## GALK2 – N-acetylgalactosamine kinase in Homo sapiens (entries 1 to 207 of 415)

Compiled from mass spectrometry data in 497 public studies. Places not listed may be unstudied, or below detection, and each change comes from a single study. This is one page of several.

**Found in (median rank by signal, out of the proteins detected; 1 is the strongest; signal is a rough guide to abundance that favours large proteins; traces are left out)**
  soleus muscle  rank 610 of 5800 (1 study)
  LS1034 cells  rank 1300 of 7900 (1 study)
  U1 cells (Homo sapiens with Human immunodeficiency virus 1)  rank 1200 of 6400 (1 study)
  exocrine pancreas  rank 1200 of 5800 (2 studies, 950 to 1400)
  blood  rank 930 of 3400 (1 study)
  pancreas  rank 1300 of 6200 (3 studies, 290 to 2500)
  BT-474 cells  rank 1300 of 6100 (3 studies, 640 to 3300)
  intestinal organoid monolayers (Homo sapiens with microbial community)  rank 1400 of 6300 (1 study)
  THP-1 macrophages (Homo sapiens with Vaccinia virus)  rank 1500 of 7200 (1 study)
  MelJuSo cells  rank 1400 of 6700 (1 study)
  LNCaP AI cells  rank 1500 of 6700 (1 study)
  JJN-3 cells  rank 1700 of 8400 (1 study)
  K029A cells  rank 1500 of 6600 (1 study)
  kidney tubulointerstitium  rank 1600 of 6800 (1 study)
  pancreatic islets  rank 1300 of 4700 (3 studies, 1100 to 2500)
  patient-derived tumoroids  rank 1600 of 6600 (1 study)
  PeTa cells  rank 1200 of 3700 (1 study)
  choroid plexus organoids  rank 1600 of 6300 (1 study)
  WaGa cells (Homo sapiens with Merkel cell polyomavirus)  rank 1300 of 4200 (1 study)
  kidney cortex  rank 1400 of 4600 (2 studies, 1200 to 1600)
  LP-1 cells  rank 1900 of 8100 (1 study)
  AsPC-1 cells  rank 1600 of 5300 (2 studies, 1500 to 1600)
  OCI cells  rank 1100 of 2900 (1 study)
  KBM-7 cells  rank 1900 of 7500 (1 study)
  U937 cells  rank 1600 of 5400 (6 studies, 1100 to 2400)
  GSC456 glioblastoma stem cells  rank 1800 of 7000 (1 study)
  NCI-H660 cells  rank 2100 of 9500 (1 study)
  AMO-1 cells  rank 1600 of 5300 (1 study)
  prostate cancer organoids  rank 1800 of 7100 (1 study)
  liver spheroids  rank 1700 of 5900 (1 study)
  PSN1 cells  rank 2200 of 8900 (1 study)
  jejunal enterocytes  rank 1800 of 6200 (1 study)
  LS180 cells  rank 2400 of 11000 (1 study)
  MKL-1 cells (Homo sapiens with Merkel cell polyomavirus)  rank 1500 of 3900 (1 study)
  prostate tumor orthograft (Homo sapiens with Mus musculus)  rank 1300 of 3000 (1 study)
  UMRC-2 cells  rank 1200 of 2400 (1 study)
  prostate cancer cells  rank 2400 of 9600 (1 study)
  A549-hACE2 cells  rank 2000 of 6700 (1 study)
  LNCaP cells  rank 2000 of 6400 (4 studies, 1400 to 3000)
  pancreatic stroma  rank 1800 of 5300 (1 study)
  transplanted colon organoids  rank 1700 of 4700 (1 study)
  A549-hACE2 cells (Homo sapiens with Severe acute respiratory syndrome coronavirus 2)  rank 2100 of 6700 (1 study)
  colorectal adenoma  rank 1800 of 5200 (2 studies, 1800 to 1900)
  DAOY cells  rank 2100 of 7000 (1 study)
  bone marrow plasma cells  rank 1700 of 4400 (2 studies, 1600 to 1900)
  gastric cancer cell lines  rank 2300 of 7500 (1 study)
  MEG-01 cells  rank 2200 of 7300 (2 studies, 1900 to 2600)
  NCI-H2030 cells  rank 2000 of 5600 (2 studies)
  primary hepatocytes  rank 2000 of 5400 (2 studies, 1900 to 2000)
  pheochromocytoma cells  rank 1600 of 3600 (1 study)
  kidney  rank 1700 of 4200 (4 studies, 1600 to 2000)
  SK-BR-3 cells  rank 2000 of 5600 (3 studies, 1200 to 3600)
  adrenal gland  rank 2100 of 6300 (3 studies, 1600 to 3100)
  SW1463 cells  rank 2500 of 8600 (1 study)
  colon goblet cells  rank 2200 of 6800 (1 study)
  HFFF-TERT fibroblasts (Homo sapiens with Human betaherpesvirus 5)  rank 2400 of 7800 (1 study)
  neutrophils  rank 1700 of 3900 (2 studies, 1400 to 2100)
  jejunal mucosa  rank 2200 of 6400 (1 study)
  HEL cells  rank 2100 of 5500 (1 study)
  pancreatic tumor  rank 2600 of 8200 (2 studies, 2200 to 2900)
  iPSC-derived microglia  rank 2300 of 6500 (3 studies, 1600 to 2700)
  Ramos cells  rank 2300 of 6600 (3 studies, 2300 to 2600)
  placenta barrier model  rank 2400 of 7000 (1 study)
  liver metastasis  rank 2400 of 7000 (1 study)
  exocrine pancreas parenchyma  rank 2200 of 5900 (1 study)
  SUM159PT cells  rank 2200 of 5600 (5 studies, 1300 to 3100)
  SK-MEL-2 cells  rank 2400 of 6600 (1 study)
  giant cell tumor of bone cells  rank 2500 of 7000 (1 study)
  lymphoma cell lines  rank 2800 of 9100 (1 study)
  DU145 cells  rank 2300 of 6000 (1 study)
  liver  rank 2100 of 4800 (17 studies, middle half 1900 to 2600)
  C3A cells  rank 1800 of 3400 (1 study)
  K562 cells  rank 2300 of 6000 (22 studies, middle half 2000 to 3100)
  bronchoalveolar lavage fluid  rank 2100 of 4600 (1 study)
  KM12L4a cells  rank 2300 of 5600 (1 study)
  THP-1 macrophages  rank 2300 of 5600 (3 studies, 1500 to 3800)
  colon organoids  rank 2700 of 7500 (1 study)
  platelets  rank 1800 of 3500 (4 studies, 1700 to 2000)
  HT-29 cells  rank 3000 of 9100 (3 studies, 2100 to 3900)
  HFFF-TERT fibroblasts (Homo sapiens with human cytomegalovirus)  rank 2400 of 5800 (1 study)
  melanoma  rank 2700 of 7400 (2 studies, 2100 to 3300)
  imBMEP-A cells  rank 1800 of 3500 (1 study)
  mammary epithelial and breast cancer cell lines  rank 2000 of 4300 (1 study)
  MCF7 and T47D cells  rank 2700 of 7400 (1 study)
  vertebra bone marrow  rank 2300 of 5400 (1 study)
  Calu-3 cells (Homo sapiens with Severe acute respiratory syndrome coronavirus 2)  rank 2700 of 7400 (4 studies, 1900 to 4200)
  adipose tissue mast cells  rank 1700 of 3000 (1 study)
  iPSC-derived macrophages  rank 2700 of 7200 (2 studies, 2600 to 2800)
  PL-21 cells  rank 2400 of 5700 (1 study)
  Panc 10.05 cells  rank 2400 of 5500 (1 study)
  A549-ACE2 cells (Homo sapiens with Severe acute respiratory syndrome coronavirus 2)  rank 2500 of 6000 (2 studies, 2100 to 2800)
  fibroblasts (Homo sapiens with human cytomegalovirus)  rank 2600 of 6600 (1 study)
  HFFF2 cells (Homo sapiens with Human betaherpesvirus 5)  rank 2700 of 6800 (1 study)
  A-498 cells  rank 2800 of 7400 (1 study)
  cultured breast cell line  rank 2700 of 6900 (1 study)
  limbal epithelial stem cells  rank 2100 of 4100 (1 study)
  cultured adipocytes  rank 2500 of 6000 (1 study)
  skin mast cells  rank 1700 of 2900 (1 study)
  articular chondrocytes  rank 2800 of 7200 (1 study)
  LS174T cells  rank 2200 of 4700 (2 studies, 2100 to 2400)
  pelvis bone marrow  rank 2400 of 5500 (1 study)
  hepatocytes  rank 2100 of 4100 (7 studies, 1500 to 3000)
  ES-2 cells  rank 2300 of 4800 (1 study)
  NB1 cells  rank 3000 of 8300 (2 studies, 2600 to 3400)
  RPMI-8226 cells  rank 2600 of 6200 (2 studies, 2000 to 3300)
  NIH:OVCAR-3 cells  rank 2300 of 4900 (1 study)
  HCCLM3 cells  rank 2600 of 5800 (1 study)
  OPM-2 cells  rank 3000 of 8100 (1 study)
  H441 cells  rank 3000 of 7700 (2 studies, 2900 to 3000)
  osteoblasts  rank 2800 of 7100 (1 study)
  hepatocyte spheroids  rank 2000 of 3400 (2 studies, 1800 to 2100)
  SET-2 cells  rank 2600 of 5900 (1 study)
  sperm  rank 2400 of 5000 (4 studies, 1600 to 3300)
  Panc-1 cells  rank 2900 of 7200 (4 studies, 2400 to 3200)
  HEL92.1.7 cells  rank 2600 of 5800 (1 study)
  HCC1937 cells  rank 2200 of 4100 (1 study)
  MM.1S cells  rank 2700 of 6400 (6 studies, 2300 to 3100)
  KCNR cells  rank 3200 of 8700 (1 study)
  lung  rank 3200 of 8800 (3 studies, 2500 to 3400)
  OCI-AML2 cells  rank 2500 of 5200 (2 studies, 1800 to 3100)
  Caco-2 cells  rank 2400 of 4900 (6 studies, 1400 to 4300)
  intestinal epithelial cell monolayers  rank 2600 of 5500 (1 study)
  pancreatic neuroendocrine neoplasm  rank 2900 of 7000 (1 study)
  jejunal enteroids  rank 2900 of 6700 (1 study)
  OV81.2 cells  rank 3000 of 7200 (1 study)
  T2 cells  rank 2400 of 4700 (1 study)
  memory T cells  rank 2600 of 5500 (1 study)
  A549-ACE2 cells  rank 2700 of 6000 (2 studies, 2300 to 3200)
  HaCaT cells  rank 2700 of 5800 (5 studies, 1600 to 3900)
  AML cells  rank 2800 of 6200 (2 studies, 2500 to 3100)
  HFFF-TERT fibroblasts  rank 3000 of 6900 (2 studies, 2800 to 3200)
  enteroids  rank 2800 of 6300 (1 study)
  T47D cells  rank 2700 of 5700 (4 studies, 1800 to 3900)
  HFFF-TERT fibroblasts (Homo sapiens with Vaccinia virus)  rank 3000 of 6900 (2 studies, 2800 to 3200)
  Merkel cell carcinoma xenograft tumor (Homo sapiens with Mus musculus)  rank 3700 of 11000 (1 study)
  MOLM-13 cells  rank 3100 of 7600 (2 studies)
  blood platelets  rank 2200 of 3700 (2 studies, 2100 to 2200)
  mesangial cells  rank 3000 of 6800 (1 study)
  lung tumor  rank 2900 of 6600 (2 studies, 2600 to 3300)
  lung microvascular endothelial cells  rank 2400 of 4600 (1 study)
  HaCaT cells (Homo sapiens with Human alphaherpesvirus 1)  rank 2800 of 5800 (1 study)
  PC-3 cells  rank 3200 of 7500 (5 studies, 2300 to 4000)
  medulloblastoma  rank 3300 of 8200 (1 study)
  breast  rank 3000 of 6600 (2 studies)
  RKO cells  rank 3100 of 7000 (5 studies, 1800 to 3700)
  colorectal tumor  rank 2600 of 5100 (4 studies, 1800 to 2700)
  osteosarcoma cells  rank 3100 of 7100 (1 study)
  skull bone marrow  rank 2400 of 4300 (1 study)
  cultured cancer cells  rank 3400 of 8300 (1 study)
  low-density neutrophils  rank 2100 of 3200 (1 study)
  SEM cells  rank 3400 of 8100 (1 study)
  medulloblastoma tumor  rank 3400 of 8300 (1 study)
  MDA-MB-231-LM2 cells  rank 2800 of 5600 (1 study)
  OE19 cells  rank 2100 of 3200 (1 study)
  H1299 cells  rank 3200 of 7500 (2 studies, 2600 to 3900)
  T cells  rank 2400 of 4200 (2 studies, 1600 to 3200)
  A549 cells  rank 3200 of 7100 (20 studies, middle half 2500 to 3900)
  A549 cells (Homo sapiens with Influenza A virus)  rank 3500 of 8600 (3 studies, 2500 to 4900)
  KG-1 cells  rank 2900 of 6000 (1 study)
  microglia  rank 3200 of 7200 (1 study)
  NALM-6 cells  rank 3400 of 8100 (1 study)
  RC-K8 cells  rank 3400 of 7800 (1 study)
  MNT-1 cells  rank 2900 of 5800 (2 studies, 1800 to 3900)
  HAP1 cells  rank 3200 of 7100 (10 studies, middle half 2400 to 4300)
  MCF-7 cells  rank 3200 of 7000 (14 studies, middle half 2800 to 3300)
  CD34+ hematopoietic stem/progenitor cells  rank 3200 of 7000 (1 study)
  vertebra  rank 2900 of 5700 (1 study)
  peripheral blood mononuclear cells  rank 3100 of 6300 (3 studies, 3000 to 3300)
  colon mucosa  rank 2500 of 4100 (2 studies, 2100 to 2900)
  22Rv1 cells  rank 3000 of 6000 (3 studies, 1700 to 3500)
  colon  rank 2600 of 4400 (5 studies, 2300 to 2700)
  MUTZ-3 cells  rank 2500 of 4200 (1 study)
  endothelial colony forming cells  rank 3500 of 8300 (1 study)
  synovial membrane  rank 3200 of 7000 (1 study)
  bone marrow mesenchymal stem cells  rank 3300 of 7100 (1 study)
  Calu-3 cells  rank 3400 of 7400 (2 studies, 2100 to 4600)
  MOLT-4 cells  rank 2900 of 5600 (2 studies, 2700 to 3100)
  UPMD2 cells  rank 2200 of 3200 (1 study)
  glioblastoma cells  rank 3300 of 7200 (3 studies, 3200 to 3900)
  KM12C cells  rank 3200 of 6800 (1 study)
  Caco-2 cells (Homo sapiens with Severe acute respiratory syndrome coronavirus 2)  rank 2800 of 5100 (4 studies, 1400 to 4300)
  A549-ACE2 cells (Homo sapiens with Severe acute respiratory syndrome-related coronavirus)  rank 3000 of 5700 (1 study)
  MV4-11 cells  rank 3300 of 7000 (4 studies, 2500 to 3800)
  SIG-M5 cells  rank 3000 of 5800 (1 study)
  naive T cells  rank 2900 of 5400 (1 study)
  HMy2.C1R cells  rank 3500 of 7700 (1 study)
  nasal mucosa  rank 2500 of 4000 (1 study)
  T-ALL cells  rank 3400 of 7500 (1 study)
  blood neutrophils  rank 2600 of 4100 (5 studies, 1900 to 2800)
  WM239A cells  rank 3400 of 7200 (1 study)
  organotypic epidermis  rank 3300 of 6700 (1 study)
  retinal pigment epithelium  rank 3400 of 7100 (1 study)
  monocyte-derived mature dendritic cells  rank 2500 of 3900 (1 study)
  pelvis  rank 3000 of 5400 (1 study)
  keratinocytes  rank 2700 of 4500 (2 studies)
  kidney endothelial cells  rank 3700 of 8500 (1 study)
  leukemic stem/progenitor cells  rank 3600 of 7800 (1 study)
  A549 cells (Homo sapiens with Simian adenovirus Y25 with Severe acute respiratory syndrome coronavirus 2)  rank 3300 of 6400 (1 study)
  H460 cells  rank 3300 of 6500 (1 study)
  SW480 cells  rank 3700 of 7900 (5 studies, 2900 to 4400)
  HMC3 cells  rank 3700 of 8200 (1 study)
  lentoid bodies  rank 3900 of 8700 (1 study)
  kidney tubules  rank 2900 of 5000 (1 study)
  BT-549 cells  rank 3500 of 7200 (2 studies, 3300 to 3700)
  mature monocyte-derived dendritic cells (Homo sapiens with human herpesvirus 2)  rank 2600 of 3800 (1 study)
  renal proximal tubular epithelial cells (Homo sapiens with BK polyomavirus)  rank 3600 of 7500 (1 study)
  brain endothelial cells  rank 3800 of 8500 (1 study)